**Bckdha (2-oxoisovalerate dehydrogenase subunit alpha, mitochondrial), Rattus norvegicus**

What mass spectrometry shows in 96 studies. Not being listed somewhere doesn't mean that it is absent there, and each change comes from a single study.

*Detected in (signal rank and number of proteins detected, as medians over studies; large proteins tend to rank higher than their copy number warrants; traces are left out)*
* left ventricle [no. 280 of 5400 (1 study)]
* kidney tubules [no. 320 of 5900 (1 study)]
* submandibular gland [no. 370 of 4700 (1 study)]
* right ventricle [no. 330 of 3200 (2 studies, 310 to 340)]
* glomerulus [no. 470 of 6200 (1 study)]
* heart left ventricle [no. 340 of 3300 (5 studies, 230 to 600)]
* kidney [no. 390 of 4000 (6 studies, 300 to 640)]
* heart ventricle [no. 320 of 2100 (1 study)]
* heart [no. 320 of 2100 (14 studies, middle half 270 to 420)]
* right atrium [no. 560 of 5700 (1 study)]
* left atrium [no. 560 of 5600 (1 study)]
* liver [no. 430 of 3000 (14 studies, middle half 320 to 520)]
* atrial cardiomyocytes [no. 590 of 4400 (1 study)]
* muscle [no. 480 of 1400 (1 study)]
* R28 cells [no. 860 of 4200 (1 study)]
* skeletal muscle [no. 750 of 2600 (2 studies, 640 to 850)]
* prostate [no. 1000 of 3900 (1 study)]
* cardiomyocytes [no. 1100 of 4000 (3 studies, 640 to 1800)]
* liver microtissues [no. 500 of 880 (1 study)]
* tibialis anterior muscle [no. 440 of 640 (1 study)]
* bone marrow mesenchymal stromal cells [no. 1500 of 7300 (1 study)]
* visual cortex [no. 780 of 1900 (1 study)]
* cultured neuronal cells [no. 1500 of 6300 (1 study)]
* heart primordium [no. 1600 of 7200 (1 study)]
* oligodendrocyte precursor cells [no. 1100 of 3400 (1 study)]
* trigeminal ganglion [no. 1400 of 4800 (1 study)]
* primitive heart tube [no. 1800 of 7100 (1 study)]
* NR8383 cells [no. 1300 of 3700 (2 studies, 740 to 1900)]
* NR8383 macrophages [no. 790 of 1300 (1 study)]
* cortical neurons [no. 1500 of 4700 (1 study)]
* primary hepatocytes [no. 1000 of 2200 (1 study)]
* lung [no. 1600 of 5100 (3 studies, 1500 to 2000)]
* neurointermediate lobe of pituitary [no. 2000 of 7400 (2 studies, 1800 to 2100)]
* cerebellar white matter [no. 1800 of 4900 (1 study)]
* spleen [no. 1300 of 2600 (1 study)]
* brain [no. 1400 of 2800 (5 studies, 1100 to 2700)]
* PC12 cells [no. 1700 of 3700 (2 studies, 1300 to 2100)]
* medial prefrontal cortex [no. 1900 of 4500 (1 study)]
* Sertoli cells [no. 1900 of 4400 (1 study)]
* colon [no. 1200 of 1800 (1 study)]
* spinal cord [no. 2200 of 5500 (4 studies, 1200 to 3500)]
* cerebellum molecular layer [no. 2100 of 5100 (1 study)]
* ovary [no. 1500 of 2400 (1 study)]
* INS-1 cells [no. 2100 of 5000 (1 study)]
* testis [no. 1600 of 3000 (4 studies, 940 to 2200)]
* hippocampus [no. 2000 of 4600 (8 studies, middle half 1800 to 2300)]
* frontal cortex [no. 2300 of 5800 (2 studies, 2000 to 2600)]
* thymus [no. 1900 of 3800 (1 study)]
* cardiomyocyte-neuron co-culture [no. 1600 of 2500 (1 study)]
* INS-1E cells [no. 3300 of 10000 (1 study)]
* nucleus accumbens [no. 2500 of 5900 (2 studies, 2300 to 2700)]
* lateral septum [no. 2000 of 3800 (1 study)]
* medial amygdala [no. 2300 of 4500 (1 study)]
* RCS cells [no. 2000 of 3400 (1 study)]
* astrocytes [no. 2400 of 3700 (1 study)]
* cerebral cortex [no. 2500 of 3900 (1 study)]

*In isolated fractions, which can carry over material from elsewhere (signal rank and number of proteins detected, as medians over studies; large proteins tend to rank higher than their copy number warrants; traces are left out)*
* kidney, mitochondria [no. 86 of 810 (1 study)]
* heart, mitochondria [no. 160 of 790 (1 study)]
* cardiomyocytes, membranes and myofilaments [no. 260 of 1500 (1 study)]
* liver, microsomes [no. 650 of 5400 (1 study)]
* right ventricle, mitochondria [no. 630 of 2500 (1 study)]
* INS-1E cells, membranes [no. 2000 of 9300 (1 study)]
* INS-1E cells, nucleus [no. 2700 of 9300 (1 study)]

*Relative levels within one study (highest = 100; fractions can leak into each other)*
* left ventricle 100, right ventricle 88, right atrium 32, left atrium 29
* liver 100, kidney 78, heart 77, skeletal muscle 21, down to lung 5
* kidney 100, skeletal muscle 28, lung 8, testis 7
* liver 100, kidney 92, brain 22, testis 18

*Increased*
* membrane-enriched fraction of rat L6 myoblast cell line differentiated into myotubes; 3 days of differentiation vs undifferentiated myoblasts: 1.7× (n=3)
* membrane-enriched fraction of rat L6 myoblast cell line differentiated into myotubes; 7-day myotubes vs undifferentiated myoblasts: 2.3× (n=3)
* rat RCS chondrosarcoma cells; Torin1 vs untreated, Fam134a knockout: 1.6× (n=4)
* rat RCS chondrosarcoma cells; Torin1 vs untreated, Fam134a/b/c triple knockout: 1.5× (n=4)
* rat RCS chondrosarcoma cells; Torin1 vs untreated, Tex264 knockout: 1.6× (n=4)

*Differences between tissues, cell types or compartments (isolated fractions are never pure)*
* Rattus norvegicus; brain vs liver: 4.5× lower (n=3)
* Rattus norvegicus INS-1E cells; membrane fraction vs total lysate: 1.6× higher (n=3)
* Rattus norvegicus; kidney vs lung: 19× higher (n=8, technical repeats)
* heart tissue of rats; left atrium vs left ventricle: 3.3× lower (n=3)
* Rattus norvegicus; liver vs brain: 12× higher (n=8, technical repeats)
* Rattus norvegicus; lung vs kidney: 14× lower (n=4)
* Rattus norvegicus; skeletal muscle vs liver, both fresh frozen: 1.7× lower (n=4)
* heart tissue of rats; right atrium vs right ventricle: 2.8× lower (n=3)
* Rattus norvegicus; skeletal muscle vs heart: 3× lower (n=8, technical repeats)
* Rattus norvegicus; leg muscle vs kidney: 3.3× lower (n=4)
* Rattus norvegicus; testis vs liver, both fresh frozen: 11× lower (n=4)
* Rattus norvegicus; testis vs kidney: 13× lower (n=4)
* Rattus norvegicus; testis vs liver: 4.3× lower (n=3)